Tc00.1047053510645.20 Nuclear transcription factor, putative in Trypanosoma cruzi

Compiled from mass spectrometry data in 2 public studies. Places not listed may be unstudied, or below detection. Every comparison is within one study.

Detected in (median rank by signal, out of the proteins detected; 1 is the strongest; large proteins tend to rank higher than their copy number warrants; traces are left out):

- cultured cells; rank 1200 of 3200 (1 study)
- cultured cells (Trypanosoma cruzi with Rattus norvegicus); rank 1300 of 3100 (1 study)
- epimastigotes; rank 2500 of 7500 (1 study)